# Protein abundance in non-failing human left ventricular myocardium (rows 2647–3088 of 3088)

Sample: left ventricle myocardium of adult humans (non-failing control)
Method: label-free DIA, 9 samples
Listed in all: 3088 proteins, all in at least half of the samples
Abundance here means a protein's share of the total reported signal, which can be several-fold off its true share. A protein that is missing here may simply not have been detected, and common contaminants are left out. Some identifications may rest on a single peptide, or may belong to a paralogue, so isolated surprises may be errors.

gene	accession	description	abundance (ppm)
UBE2O	Q9C0C9	(E3-independent) E2 ubiquitin-conjugating enzyme	5.4
WASHC4	Q2M389	WASH complex subunit 4	5.4
PSIP1	O75475	PC4 and SFRS1-interacting protein	5.4
FNTB	P49356	Protein farnesyltransferase subunit beta	5.4
SNRPA1	P09661	U2 small nuclear ribonucleoprotein A'	5.4
SPAG9	O60271	C-Jun-amino-terminal kinase-interacting protein 4	5.3
GOLGB1	Q14789	Golgin subfamily B member 1	5.3
NBN	O60934	Nibrin	5.3
STK38L	Q9Y2H1	Serine/threonine-protein kinase 38-like	5.3
SNCG	O76070	Gamma-synuclein	5.3
HTATIP2	Q9BUP3	Protein HTATIP2	5.3
SRSF10	O75494	Serine/arginine-rich splicing factor 10	5.2
TBC1D1	Q86TI0	TBC1 domain family member 1	5.2
JMJD7	P0C870	Bifunctional peptidase and (3S)-lysyl hydroxylase JMJD7	5.2
NTN4	Q9HB63	Netrin-4	5.2
SLC2A1	P11166	Solute carrier family 2, facilitated glucose transporter member 1	5.2
TUBB2B	Q9BVA1	Tubulin beta-2B chain	5.2
ABCA8	O94911	ABC-type organic anion transporter ABCA8	5.1
EIF2B4	Q9UI10	Translation initiation factor eIF2B subunit delta	5.1
C6orf136	Q5SQH8	Uncharacterized protein C6orf136	5.1
OGA	O60502	Protein O-GlcNAcase	5.1
BZW1/BZW2	Q7L1Q6	eIF5-mimic protein 2	5.1
AGR3	Q8TD06	Anterior gradient protein 3	5.1
PRAF2	O60831	PRA1 family protein 2	5.1
SLC4A1	P02730	Band 3 anion transport protein	5.1
HMBOX1	Q6NT76	Homeobox-containing protein 1	5.1
SFRP1	Q8N474	Secreted frizzled-related protein 1	5
PIGS	Q96S52	GPI-anchor transamidase component PIGS	5
PLD3	Q8IV08	5'-3' exonuclease PLD3	5
PIP4K2A/PIP4K2B	P48426	Phosphatidylinositol 5-phosphate 4-kinase type-2 alpha	5
CHMP1B	Q7LBR1	Charged multivesicular body protein 1b	5
IRF6	O14896	Interferon regulatory factor 6	5
CDK4	P11802	Cyclin-dependent kinase 4	5
ABR	Q12979	Active breakpoint cluster region-related protein	5
TRANK1	O15050	TPR and ankyrin repeat-containing protein 1	5
SERPIND1	P05546	Heparin cofactor 2	4.9
CNPY2	Q9Y2B0	Protein canopy homolog 2	4.9
LGALS8	O00214	Galectin-8	4.9
VPS4A	Q9UN37	Vacuolar protein sorting-associated protein 4A	4.9
G6PD	P11413	Glucose-6-phosphate 1-dehydrogenase	4.9
LYRM7	Q5U5X0	Complex III assembly factor LYRM7	4.9
SRPRA	P08240	Signal recognition particle receptor subunit alpha	4.8
SNRPF	P62306	Small nuclear ribonucleoprotein F	4.8
TPR	P12270	Nucleoprotein TPR	4.8
STAU2	Q9NUL3	Double-stranded RNA-binding protein Staufen homolog 2	4.8
DCAF6	Q58WW2	DDB1- and CUL4-associated factor 6	4.8
LRRC57	Q8N9N7	Leucine-rich repeat-containing protein 57	4.8
SH3KBP1	Q96B97	SH3 domain-containing kinase-binding protein 1	4.8
CPNE8/CPNE5	Q86YQ8	Copine-8	4.8
TRAPPC12	Q8WVT3	Trafficking protein particle complex subunit 12	4.8
MRPL45	Q9BRJ2	Large ribosomal subunit protein mL45	4.7
DPY30	Q9C005	Protein dpy-30 homolog	4.7
ITGB2	P05107	Integrin beta-2	4.7
RBP7	Q96R05	Retinoid-binding protein 7	4.7
GIMAP1	Q8WWP7	GTPase IMAP family member 1	4.7
GFPT1	Q06210	Glutamine--fructose-6-phosphate aminotransferase [isomerizing] 1	4.6
PIP4K2B	P78356	Phosphatidylinositol 5-phosphate 4-kinase type-2 beta	4.6
SPARCL1	Q14515	SPARC-like protein 1	4.6
MARS2	Q96GW9	Methionine--tRNA ligase, mitochondrial	4.6
CDK18	Q07002	Cyclin-dependent kinase 18	4.6
ARHGAP10	A1A4S6	Rho GTPase-activating protein 10	4.6
CDK5	Q00535	Cyclin-dependent kinase 5	4.6
SPAG7	O75391	Sperm-associated antigen 7	4.6
EPB41	P11171	Protein 4.1	4.6
LIAS	O43766	Lipoyl synthase, mitochondrial	4.6
AP3S1	Q92572	AP-3 complex subunit sigma-1	4.6
NASP	P49321	Nuclear autoantigenic sperm protein	4.6
NCLN	Q969V3	BOS complex subunit NCLN	4.6
TMEM167A	Q8TBQ9	Protein kish-A	4.6
GRK2	P25098	Beta-adrenergic receptor kinase 1	4.5
FASTKD2	Q9NYY8	FAST kinase domain-containing protein 2, mitochondrial	4.5
CPEB4/CPEB2/CPEB3	Q17RY0	Cytoplasmic polyadenylation element-binding protein 4	4.5
CMC1	Q7Z7K0	COX assembly mitochondrial protein homolog	4.5
PHKA1	P46020	Phosphorylase b kinase regulatory subunit alpha, skeletal muscle isoform	4.5
SPARC	P09486	SPARC	4.5
CUL3	Q13618	Cullin-3	4.4
IGFALS	P35858	Insulin-like growth factor-binding protein complex acid labile subunit	4.4
RAB5B	P61020	Ras-related protein Rab-5B	4.4
CARM1	Q86X55	Histone-arginine methyltransferase CARM1	4.4
NGLY1	Q96IV0	Peptide-N(4)-(N-acetyl-beta-glucosaminyl)asparagine amidase	4.4
GTPBP1	O00178	GTP-binding protein 1	4.4
KPNA1	P52294	Importin subunit alpha-5	4.4
PLEKHA6	Q9Y2H5	Pleckstrin homology domain-containing family A member 6	4.4
ACTN3	Q08043	Alpha-actinin-3	4.4
MANF	P55145	Mesencephalic astrocyte-derived neurotrophic factor	4.3
ARRB1	P49407	Beta-arrestin-1	4.3
SIRT2	Q8IXJ6	NAD-dependent protein deacetylase sirtuin-2	4.3
EPHX1	P07099	Epoxide hydrolase 1	4.3
COASY	Q13057	Bifunctional coenzyme A synthase	4.3
EGLN1	Q9GZT9	Egl nine homolog 1	4.3
PISD	Q9UG56	Phosphatidylserine decarboxylase proenzyme, mitochondrial	4.3
ANKFY1	Q9P2R3	Rabankyrin-5	4.3
PLA2G15	Q8NCC3	Lysosomal phospholipase A and acyltransferase	4.2
PTX3	P26022	Pentraxin-related protein PTX3	4.2
ATP6V1H	Q9UI12	V-type proton ATPase subunit H	4.2
MTIF3	Q9H2K0	Translation initiation factor IF-3, mitochondrial	4.2
PPIG	Q13427	Peptidyl-prolyl cis-trans isomerase G	4.2
FRY	Q5TBA9	Protein furry homolog	4.2
RNF123	Q5XPI4	E3 ubiquitin-protein ligase RNF123	4.2
MX1	P20591	Interferon-induced GTP-binding protein Mx1	4.2
CHMP4A	Q9BY43	Charged multivesicular body protein 4a	4.2
GIMAP4	Q9NUV9	GTPase IMAP family member 4	4.2
MRPS35	P82673	Small ribosomal subunit protein mS35	4.2
CLIP1	P30622	CAP-Gly domain-containing linker protein 1	4.2
CCDC22	O60826	Coiled-coil domain-containing protein 22	4.2
TULP1	O00294	Tubby-related protein 1	4.1
STAB1	Q9NY15	Stabilin-1	4.1
STX12	Q86Y82	Syntaxin-12	4.1
RILPL1	Q5EBL4	RILP-like protein 1	4.1
BTF3L4	Q96K17	Transcription factor BTF3 homolog 4	4.1
DCPS	Q96C86	m7GpppX diphosphatase	4.1
COMMD5	Q9GZQ3	COMM domain-containing protein 5	4.1
AEBP1	Q8IUX7	Adipocyte enhancer-binding protein 1	4.1
AKAP13	Q12802	A-kinase anchor protein 13	4.1
SZRD1	Q7Z422	SUZ RNA-binding domain-containing	4
GRSF1	Q12849	G-rich sequence factor 1	4
SRP72	O76094	Signal recognition particle subunit SRP72	4
SLC27A4	Q6P1M0	Long-chain fatty acid transport protein 4	4
EPN3/EPN1	Q9H201	Epsin-3	4
FAM114A1	Q8IWE2	Protein NOXP20	4
DCP1B	Q8IZD4	mRNA-decapping enzyme 1B	4
SLC35A4	L0R6Q1	SLC35A4 upstream open reading frame protein	4
ACTL6A	O96019	Actin-like protein 6A	4
FMC1	Q96HJ9	Protein FMC1 homolog	4
PPP3CB/PPP3CA	P16298	Serine/threonine-protein phosphatase 2B catalytic subunit beta isoform	4
ACBD3	Q9H3P7	Golgi resident protein GCP60	4
COL12A1	Q99715	Collagen alpha-1(XII) chain	3.9
PI4K2A	Q9BTU6	Phosphatidylinositol 4-kinase type 2-alpha	3.9
PROCR	Q9UNN8	Endothelial protein C receptor	3.9
SH3BGRL2	Q9UJC5	SH3 domain-binding glutamic acid-rich-like protein 2	3.9
NAA30	Q147X3	N-alpha-acetyltransferase 30	3.9
USP19	O94966	Ubiquitin carboxyl-terminal hydrolase 19	3.9
MIA3	Q5JRA6	Transport and Golgi organization protein 1 homolog	3.9
GRWD1	Q9BQ67	Glutamate-rich WD repeat-containing protein 1	3.8
MRPL41	Q8IXM3	Large ribosomal subunit protein mL41	3.8
RPS27L	Q71UM5	Ribosomal protein eS27-like	3.8
CLIC2/CLIC6/CLIC5/…	O15247	Chloride intracellular channel protein 2	3.8
CPSF3	Q9UKF6	Cleavage and polyadenylation specificity factor subunit 3	3.8
PKIA	P61925	cAMP-dependent protein kinase inhibitor alpha	3.8
SCFD2	Q8WU76	Sec1 family domain-containing protein 2	3.8
MRPS10	P82664	Small ribosomal subunit protein uS10m	3.8
KIDINS220	Q9ULH0	Kinase D-interacting substrate of 220 kDa	3.8
TBCD	Q9BTW9	Tubulin-specific chaperone D	3.8
APP	P05067	Amyloid-beta precursor protein	3.8
NRP1	O14786	Neuropilin-1	3.8
WLS	Q5T9L3	Protein wntless homolog	3.8
BROX	Q5VW32	BRO1 domain-containing protein BROX	3.7
PKN1	Q16512	Serine/threonine-protein kinase N1	3.7
RAB11FIP5	Q9BXF6	Rab11 family-interacting protein 5	3.7
SRP54	P61011	Signal recognition particle subunit SRP54	3.7
TOR1AIP2	Q8NFQ8	Torsin-1A-interacting protein 2	3.7
SPAG16	Q8N0X2	Sperm-associated antigen 16 protein	3.7
PPOX	P50336	Protoporphyrinogen oxidase	3.7
ENG	P17813	Endoglin	3.7
ATXN2L	Q8WWM7	Ataxin-2-like protein	3.7
TUBG1	P23258	Tubulin gamma-1 chain	3.7
EPB41L3	Q9Y2J2	Band 4.1-like protein 3	3.7
VPS26C	O14972	Vacuolar protein sorting-associated protein 26C	3.7
ITIH3	Q06033	Inter-alpha-trypsin inhibitor heavy chain H3	3.7
AARS2	Q5JTZ9	Alanine--tRNA ligase, mitochondrial	3.7
COX8A	P10176	Cytochrome c oxidase subunit 8A, mitochondrial	3.7
DIDO1	Q9BTC0	Death-inducer obliterator 1	3.6
AKT2	P31751	RAC-beta serine/threonine-protein kinase	3.6
PRPS1	P60891	Ribose-phosphate pyrophosphokinase 1	3.6
NDUFAF6	Q330K2	NADH dehydrogenase (ubiquinone) complex I, assembly factor 6	3.6
UBE4B	O95155	Ubiquitin conjugation factor E4 B	3.6
GBF1	Q92538	Golgi-specific brefeldin A-resistance guanine nucleotide exchange factor 1	3.6
ARFGEF2/ARFGEF1	Q9Y6D5	Brefeldin A-inhibited guanine nucleotide-exchange protein 2	3.6
MSMO1	Q15800	Methylsterol monooxygenase 1	3.6
STRBP	Q96SI9	Spermatid perinuclear RNA-binding protein	3.6
CNN2	Q99439	Calponin-2	3.6
CTSA	P10619	Lysosomal protective protein	3.6
LOX	P28300	Protein-lysine 6-oxidase	3.6
FDX2	Q6P4F2	Ferredoxin-2, mitochondrial	3.6
PGM2	Q96G03	Phosphopentomutase	3.5
PPP3R1	P63098	Calcineurin subunit B type 1	3.5
OPTN	Q96CV9	Optineurin	3.5
TMEM30A	Q9NV96	Cell cycle control protein 50A	3.5
RPL35	P42766	Large ribosomal subunit protein uL29	3.5
MTERF4	Q7Z6M4	Transcription termination factor 4, mitochondrial	3.5
MRPL3	P09001	Large ribosomal subunit protein uL3m	3.5
APOB	P04114	Apolipoprotein B-100	3.5
METTL26	Q96S19	Methyltransferase-like 26	3.5
PGAM5	Q96HS1	Serine/threonine-protein phosphatase PGAM5, mitochondrial	3.5
FSTL1	Q12841	Follistatin-related protein 1	3.5
TARBP2	Q15633	RISC-loading complex subunit TARBP2	3.5
AGFG2	O95081	Arf-GAP domain and FG repeat-containing protein 2	3.5
EXOC7	Q9UPT5	Exocyst complex component 7	3.4
BCLAF1	Q9NYF8	Bcl-2-associated transcription factor 1	3.4
NSUN2	Q08J23	RNA cytosine C(5)-methyltransferase NSUN2	3.4
DNAJA1	P31689	DnaJ homolog subfamily A member 1	3.4
RGL2	O15211	Ral guanine nucleotide dissociation stimulator-like 2	3.4
PCNP	Q8WW12	PEST proteolytic signal-containing nuclear protein	3.4
SETD3	Q86TU7	Actin-histidine N-methyltransferase	3.4
CLPX	O76031	ATP-dependent clpX-like chaperone, mitochondrial	3.4
GFUS	Q13630	GDP-L-fucose synthase	3.4
TMTC3	Q6ZXV5	Protein O-mannosyl-transferase TMTC3	3.3
THYN1	Q9P016	Thymocyte nuclear protein 1	3.3
CKAP5	Q14008	Cytoskeleton-associated protein 5	3.3
BCL2L1	Q07817	Bcl-2-like protein 1	3.3
CNP	P09543	2',3'-cyclic-nucleotide 3'-phosphodiesterase	3.3
IGHV4-4	A0A075B6R2	Immunoglobulin heavy variable 4-4	3.3
EXOC4	Q96A65	Exocyst complex component 4	3.3
LAGE3	Q14657	EKC/KEOPS complex subunit LAGE3	3.3
PURB	Q96QR8	Transcriptional regulator protein Pur-beta	3.3
DPY19L1	A0A1B0GW05	Dpy-19 like C-mannosyltransferase 1	3.3
SUMF2	Q8NBJ7	Inactive C-alpha-formylglycine-generating enzyme 2	3.3
TIA1	P31483	Cytotoxic granule associated RNA binding protein TIA1	3.2
CARS1	P49589	Cysteine--tRNA ligase, cytoplasmic	3.2
PSME3	P61289	Proteasome activator complex subunit 3	3.2
ITGA6	P23229	Integrin alpha-6	3.2
MAGT1	Q9H0U3	Dolichyl-diphosphooligosaccharide--protein glycosyltransferase subunit MAGT1	3.2
USP9Y/USP9X	O00507	Ubiquitin carboxyl-terminal hydrolase 9Y	3.2
ANKRD20A8P/ANKRD20A12P	Q5CZ79	Ankyrin repeat domain-containing protein 20B	3.2
THRAP3	Q9Y2W1	Thyroid hormone receptor-associated protein 3	3.2
CHMP6	Q96FZ7	Charged multivesicular body protein 6	3.1
COA1	Q9GZY4	Cytochrome c oxidase assembly factor 1 homolog	3.1
SCAMP1	O15126	Secretory carrier-associated membrane protein 1	3.1
HGH1	Q9BTY7	Protein HGH1 homolog	3.1
TM9SF2	Q99805	Transmembrane 9 superfamily member 2	3.1
PHGDH	O43175	D-3-phosphoglycerate dehydrogenase	3.1
H1-10	Q92522	Histone H1.10	3.1
MFAP5	Q13361	Microfibrillar-associated protein 5	3
FHL3	Q13643	Four and a half LIM domains protein 3	3
ERLIN1/ERLIN2	O75477	Erlin-1	3
WARS2	Q9UGM6	Tryptophan--tRNA ligase, mitochondrial	3
CORO1A	P31146	Coronin-1A	3
GNPDA2	Q8TDQ7	Glucosamine-6-phosphate deaminase 2	3
UBR3	Q6ZT12	E3 ubiquitin-protein ligase UBR3	3
PDCD4	Q53EL6	Programmed cell death protein 4	2.9
ATG9A	Q7Z3C6	Autophagy-related protein 9A	2.9
FOXRED1	Q96CU9	FAD-dependent oxidoreductase domain-containing protein 1	2.9
MINDY1	Q8N5J2	Ubiquitin carboxyl-terminal hydrolase MINDY-1	2.9
BPNT2	Q9NX62	Golgi-resident adenosine 3',5'-bisphosphate 3'-phosphatase	2.9
COX11	Q9Y6N1	Cytochrome c oxidase assembly protein COX11, mitochondrial	2.9
ANKRD17	O75179	Ankyrin repeat domain-containing protein 17	2.9
PLEKHA5	Q9HAU0	Pleckstrin homology domain-containing family A member 5	2.9
TPRKB	Q9Y3C4	EKC/KEOPS complex subunit TPRKB	2.8
KIAA0319L	Q8IZA0	Dyslexia-associated protein KIAA0319-like protein	2.8
NPEPL1	Q8NDH3	Probable aminopeptidase NPEPL1	2.8
TXNIP	Q9H3M7	Thioredoxin-interacting protein	2.8
OSGEP	Q9NPF4	tRNA N6-adenosine threonylcarbamoyltransferase	2.8
DTD1	Q8TEA8	D-aminoacyl-tRNA deacylase 1	2.8
ERH	P84090	Enhancer of rudimentary homolog	2.8
FAM114A2	Q9NRY5	Protein FAM114A2	2.8
UBE2F	Q969M7	NEDD8-conjugating enzyme UBE2F	2.8
STX4	Q12846	Syntaxin-4	2.7
DBN1	Q16643	Drebrin	2.7
TRAPPC5	Q8IUR0	Trafficking protein particle complex subunit 5	2.7
MZT2B/MZT2A	Q6NZ67	Mitotic-spindle organizing protein 2B	2.7
ZNF428	Q96B54	Zinc finger protein 428	2.7
PPP1R3A	Q16821	Protein phosphatase 1 regulatory subunit 3A	2.7
MYOT	Q9UBF9	Myotilin	2.7
ALPL	P05186	Alkaline phosphatase, tissue-nonspecific isozyme	2.7
NT5C3A	Q9H0P0	Cytosolic 5'-nucleotidase 3A	2.6
ILKAP	Q9H0C8	Integrin-linked kinase-associated serine/threonine phosphatase 2C	2.6
LIMS3/LIMS4	P0CW19	LIM and senescent cell antigen-like-containing domain protein 3	2.6
TMEM38B	Q9NVV0	Trimeric intracellular cation channel type B	2.6
PDS5B	Q9NTI5	Sister chromatid cohesion protein PDS5 homolog B	2.6
IGBP1	P78318	Immunoglobulin-binding protein 1	2.6
COPG2/COPG1	Q9UBF2	Coatomer subunit gamma-2	2.6
STX16	O14662	Syntaxin-16	2.6
CLINT1	Q14677	Clathrin interactor 1	2.6
PEX19	P40855	Peroxisomal biogenesis factor 19	2.5
RPS4Y1/RPS4X	P22090	Small ribosomal subunit protein eS4, Y isoform 1	2.5
FAM177A1	Q8N128	Protein FAM177A1	2.5
RALGAPA2	Q2PPJ7	Ral GTPase-activating protein subunit alpha-2	2.5
BAD	Q92934	Bcl2-associated agonist of cell death	2.5
B2M	P61769	Beta-2-microglobulin	2.5
DYNLT3	P51808	Dynein light chain Tctex-type 3	2.4
PPP6R3	Q5H9R7	Serine/threonine-protein phosphatase 6 regulatory subunit 3	2.4
FOCAD	Q5VW36	Focadhesin	2.4
PPP2R5E	Q16537	Serine/threonine-protein phosphatase 2A 56 kDa regulatory subunit epsilon isoform	2.4
DNAJC10	Q8IXB1	DnaJ homolog subfamily C member 10	2.4
NUP155	O75694	Nuclear pore complex protein Nup155	2.4
GMPR2	Q9P2T1	GMP reductase 2	2.4
POLR2A	P24928	DNA-directed RNA polymerase II subunit RPB1	2.3
NMT1	P30419	Glycylpeptide N-tetradecanoyltransferase 1	2.3
FYN/YES1/LYN/…	P06241	Tyrosine-protein kinase Fyn	2.3
MTM1	Q13496	Myotubularin	2.3
IGLC2/IGLC3	P0DOY2	Immunoglobulin lambda constant 2	2.3
RNF14	Q9UBS8	E3 ubiquitin-protein ligase RNF14	2.3
INPPL1	O15357	Phosphatidylinositol 3,4,5-trisphosphate 5-phosphatase 2	2.3
SUGP2	Q8IX01	SURP and G-patch domain-containing protein 2	2.3
SERPINB7	O75635	Serpin B7	2.2
MTFMT	Q96DP5	Methionyl-tRNA formyltransferase, mitochondrial	2.2
PFAS	O15067	Phosphoribosylformylglycinamidine synthase	2.2
CPB2	Q96IY4	Carboxypeptidase B2	2.2
FBXO30	Q8TB52	F-box only protein 30	2.2
NDUFAF8	A1L188	NADH dehydrogenase [ubiquinone] 1 alpha subcomplex assembly factor 8	2.2
KIAA1191	Q96A73	Putative monooxygenase p33MONOX	2.2
MRPS21	P82921	Small ribosomal subunit protein bS21m	2.2
FKBP15	Q5T1M5	FK506-binding protein 15	2.1
OLFML1	Q6UWY5	Olfactomedin-like protein 1	2.1
SRSF4	Q08170	Serine/arginine-rich splicing factor 4	2.1
ACOT7	O00154	Cytosolic acyl coenzyme A thioester hydrolase	2.1
MCUR1	Q96AQ8	Mitochondrial calcium uniporter regulator 1	2.1
OGT	O15294	UDP-N-acetylglucosamine--peptide N-acetylglucosaminyltransferase 110 kDa subunit	2.1
SPCS1	Q9Y6A9	Signal peptidase complex subunit 1	2.1
NIBAN2	Q96TA1	Protein Niban 2	2.1
COL1A1	P02452	Collagen alpha-1(I) chain	2.1
CD99	P14209	CD99 antigen	2.1
EFL1	Q7Z2Z2	Elongation factor-like GTPase 1	2.1
USP24	Q9UPU5	Ubiquitin carboxyl-terminal hydrolase 24	2.1
TTC38	Q5R3I4	Tetratricopeptide repeat protein 38	2.1
TAMM41	Q96BW9	Phosphatidate cytidylyltransferase, mitochondrial	2.1
STX8	Q9UNK0	Syntaxin-8	2
SH3PXD2B	A1X283	SH3 and PX domain-containing protein 2B	2
LIMS2	Q7Z4I7	LIM and senescent cell antigen-like-containing domain protein 2	2
PLOD2	O00469	Procollagen-lysine,2-oxoglutarate 5-dioxygenase 2	2
ERMP1	Q7Z2K6	Endoplasmic reticulum metallopeptidase 1	2
PICALM	H0YD48	Phosphatidylinositol binding clathrin assembly protein	2
RPL37A	P61513	Large ribosomal subunit protein eL43	1.9
PPIC	P45877	Peptidyl-prolyl cis-trans isomerase C	1.9
MAPKAPK2/MAPKAPK3	P49137	MAP kinase-activated protein kinase 2	1.9
BRD3	Q15059	Bromodomain-containing protein 3	1.9
NOP2	P46087	28S rRNA (cytosine(4447)-C(5))-methyltransferase	1.9
JCHAIN	P01591	Immunoglobulin J chain	1.9
U2AF1	Q01081	Splicing factor U2AF 35 kDa subunit	1.9
TCEAL3	Q969E4	Transcription elongation factor A protein-like 3	1.9
HMGN4	O00479	High mobility group nucleosome-binding domain-containing protein 4	1.9
C6orf47	O95873	Uncharacterized protein C6orf47	1.9
THAP4	Q8WY91	Peroxynitrite isomerase THAP4	1.9
KLC2	Q9H0B6	Kinesin light chain 2	1.9
SHC1/SHC2	P29353	SHC-transforming protein 1	1.9
ATXN2	Q99700	Ataxin-2	1.9
DENR	O43583	Density-regulated protein	1.9
LARP1B/LARP1	Q659C4	La-related protein 1B	1.8
NXN	Q6DKJ4	Nucleoredoxin	1.8
CDKN1B	P46527	Cyclin-dependent kinase inhibitor 1B	1.8
TRIP6	Q15654	Thyroid receptor-interacting protein 6	1.8
PLCD1	P51178	1-phosphatidylinositol 4,5-bisphosphate phosphodiesterase delta-1	1.8
GET4	Q7L5D6	Golgi to ER traffic protein 4 homolog	1.8
APOM	O95445	Apolipoprotein M	1.8
VPS53	Q5VIR6	Vacuolar protein sorting-associated protein 53 homolog	1.8
DUS1L	Q6P1R4	tRNA-dihydrouridine(16/17) synthase [NAD(P)(+)]-like	1.8
ISCA1	Q9BUE6	Iron-sulfur cluster assembly 1 homolog, mitochondrial	1.7
SF3B5	Q9BWJ5	Splicing factor 3B subunit 5	1.7
CHAMP1	Q96JM3	Chromosome alignment-maintaining phosphoprotein 1	1.7
SEC61B	P60468	Protein transport protein Sec61 subunit beta	1.7
STARD7	Q9NQZ5	StAR-related lipid transfer protein 7, mitochondrial	1.7
DMPK	Q09013	Myotonin-protein kinase	1.7
CACNB3	P54284	Voltage-dependent L-type calcium channel subunit beta-3	1.7
IGLV3-21	P80748	Immunoglobulin lambda variable 3-21	1.7
AFDN	P55196	Afadin	1.7
LACTB2	Q53H82	Endoribonuclease LACTB2	1.6
RASGRF2	O14827	Ras-specific guanine nucleotide-releasing factor 2	1.6
RCSD1	Q6JBY9	CapZ-interacting protein	1.6
FADD	Q13158	FAS-associated death domain protein	1.6
COQ10B	Q9H8M1	Coenzyme Q-binding protein COQ10 homolog B, mitochondrial	1.6
HDGFL2	Q7Z4V5	Hepatoma-derived growth factor-related protein 2	1.6
AP4S1	Q9Y587	AP-4 complex subunit sigma-1	1.6
RAB3GAP2	Q9H2M9	Rab3 GTPase-activating protein non-catalytic subunit	1.6
MYO1B	O43795	Unconventional myosin-Ib	1.6
CDC42EP4	Q9H3Q1	Cdc42 effector protein 4	1.6
CCDC93	Q567U6	Coiled-coil domain-containing protein 93	1.6
EMILIN1	Q9Y6C2	EMILIN-1	1.6
CERT1	Q9Y5P4	Ceramide transfer protein	1.6
CFHR2/CFHR1	P36980	Complement factor H-related protein 2	1.6
KHDRBS1	Q07666	KH domain-containing, RNA-binding, signal transduction-associated protein 1	1.5
TRAPPC1	Q9Y5R8	Trafficking protein particle complex subunit 1	1.5
FAM210A	Q96ND0	Protein FAM210A	1.5
HBS1L	Q9Y450	HBS1-like protein	1.5
VPS13C	Q709C8	Intermembrane lipid transfer protein VPS13C	1.5
ATP6V1D	Q9Y5K8	V-type proton ATPase subunit D	1.5
DIAPH2	O60879	Protein diaphanous homolog 2	1.5
CUL2	Q13617	Cullin-2	1.5
MRPS12	O15235	Small ribosomal subunit protein uS12m	1.5
TAF15	Q92804	TATA-binding protein-associated factor 2N	1.5
SCO2	O43819	Protein SCO2 homolog, mitochondrial	1.4
CHTOP	Q9Y3Y2	Chromatin target of PRMT1 protein	1.4
MRPL14	Q6P1L8	Large ribosomal subunit protein uL14m	1.4
PPP6R1	Q9UPN7	Serine/threonine-protein phosphatase 6 regulatory subunit 1	1.4
ALG11	Q2TAA5	GDP-Man:Man(3)GlcNAc(2)-PP-Dol alpha-1,2-mannosyltransferase	1.4
FMOD	Q06828	Fibromodulin	1.4
ADRM1	Q16186	Proteasomal ubiquitin receptor ADRM1	1.3
SOX12	O15370	Transcription factor SOX-12	1.3
ZNF628	A0A087WSX5	Zinc finger protein 628	1.3
FASTKD5	Q7L8L6	FAST kinase domain-containing protein 5, mitochondrial	1.3
CLIC6	Q96NY7	Chloride intracellular channel protein 6	1.3
ERO1A	Q96HE7	ERO1-like protein alpha	1.3
DNAJB5	O75953	DnaJ homolog subfamily B member 5	1.3
HMGN2	P05204	Non-histone chromosomal protein HMG-17	1.3
BASP1	P80723	Brain acid soluble protein 1	1.2
MT2A/MT1E/MT1G/…	P02795	Metallothionein-2	1.2
SLC20A2	Q08357	Sodium-dependent phosphate transporter 2	1.2
PDCL3	Q9H2J4	Phosducin-like protein 3	1.2
RAB3GAP1	Q15042	Rab3 GTPase-activating protein catalytic subunit	1.2
MMAA	Q8IVH4	Methylmalonic aciduria type A protein, mitochondrial	1.2
COMMD10	Q9Y6G5	COMM domain-containing protein 10	1.2
PAWR	Q96IZ0	PRKC apoptosis WT1 regulator protein	1.2
CDK16/CDK17/CDK18	Q00536	Cyclin-dependent kinase 16	1.2
SIPA1	Q96FS4	Signal-induced proliferation-associated protein 1	1.1
HECTD3	Q5T447	E3 ubiquitin-protein ligase HECTD3	1.1
RANBP2	P49792	E3 SUMO-protein ligase RanBP2	1.1
TMED2	Q15363	Transmembrane emp24 domain-containing protein 2	1.1
OXA1L	Q15070	Mitochondrial inner membrane protein OXA1L	1.1
TMEM41B	Q5BJD5	Transmembrane protein 41B	1.1
ENAH	Q8N8S7	Protein enabled homolog	1.1
TARS2	Q9BW92	Threonine--tRNA ligase, mitochondrial	1.1
MIOS	Q9NXC5	GATOR2 complex protein MIOS	1
LCTL	Q6UWM7	Lactase-like protein	0.95
MME	P08473	Neprilysin	0.92
INF2	Q27J81	Inverted formin-2	0.92
VCPIP1	Q96JH7	Deubiquitinating protein VCPIP1	0.9
APLP2	Q06481	Amyloid beta precursor like protein 2	0.89
ACOX1	Q15067	Peroxisomal acyl-coenzyme A oxidase 1	0.86
MTO1	Q9Y2Z2	5-taurinomethyluridine-[tRNA] synthase subunit MTO1, mitochondrial	0.83
IFI16	Q16666	Gamma-interferon-inducible protein 16	0.82
PYM1	Q9BRP8	Partner of Y14 and mago	0.82
PIK3R4	Q99570	Phosphoinositide 3-kinase regulatory subunit 4	0.82
NUP188	Q5SRE5	Nucleoporin NUP188	0.81
LMOD1	P29536	Leiomodin-1	0.81
MRPL28	Q13084	Large ribosomal subunit protein bL28m	0.8
GAP43	P17677	Neuromodulin	0.78
IPO7	O95373	Importin-7	0.77
AP3D1	O14617	AP-3 complex subunit delta-1	0.76
CYP2J2	P51589	Cytochrome P450 2J2	0.74
COL6A6	A6NMZ7	Collagen alpha-6(VI) chain	0.73
PLBD2	Q8NHP8	Putative phospholipase B-like 2	0.7
CCDC8	Q9H0W5	Coiled-coil domain-containing protein 8	0.68
TMOD3	Q9NYL9	Tropomodulin-3	0.68
PANK2	Q9BZ23	Pantothenate kinase 2, mitochondrial	0.65
ALG9	Q9H6U8	Alpha-1,2-mannosyltransferase ALG9	0.61
EHBP1L1	Q8N3D4	EH domain-binding protein 1-like protein 1	0.6
CDC42BPB	Q9Y5S2	Serine/threonine-protein kinase MRCK beta	0.59
UGDH	O60701	UDP-glucose 6-dehydrogenase	0.56
SRR	Q9GZT4	Serine racemase	0.56
HECTD1	Q9ULT8	E3 ubiquitin-protein ligase HECTD1	0.55
SART1	O43290	U4/U6.U5 tri-snRNP-associated protein 1	0.49
PKP4/CTNND2	Q99569	Plakophilin-4	0.49
IMPACT	Q9P2X3	Protein IMPACT	0.46
MT-CO3	P00414	Cytochrome c oxidase subunit 3	0.43
RAP1GDS1	P52306	Rap1 GTPase-GDP dissociation stimulator 1	0.4
STXBP2	Q15833	Syntaxin-binding protein 2	0.38
CSRP2	Q16527	Cysteine and glycine-rich protein 2	0.31
RSL1D1	O76021	Ribosomal L1 domain-containing protein 1	0.28
TGOLN2	O43493	Trans-Golgi network integral membrane protein 2	0.28
POLR1A	O95602	DNA-directed RNA polymerase I subunit RPA1	0.25
WDR62	O43379	WD repeat-containing protein 62	0.25
FAM210B	Q96KR6	Protein FAM210B, mitochondrial	0.087
ANKS1A	Q92625	Ankyrin repeat and SAM domain-containing protein 1A	0.084